## Streptomyces coelicolor SCO1521 (Probable transcriptional regulatory protein SCO1521) [Q9L288]

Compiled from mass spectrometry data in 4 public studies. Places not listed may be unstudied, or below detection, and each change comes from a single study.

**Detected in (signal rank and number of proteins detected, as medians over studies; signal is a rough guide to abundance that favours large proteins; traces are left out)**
- cultured cells [#740 of 1900 (4 studies, 480 to 1000)]

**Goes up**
- Streptomyces coelicolor colonies grown on SFM agar; strain 2H1I vs wild type: 1.9x (n=3)
- Streptomyces coelicolor colonies grown on SFM agar; strain 9H1A vs wild type: 1.6x (n=3)

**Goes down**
- mycelium of Streptomyces coelicolor M1152 from batch fermentations vs mycelium of Streptomyces coelicolor M145 from batch fermentations; M1152 vs M145 at 33 h after inoculation: 2.2x (n=3)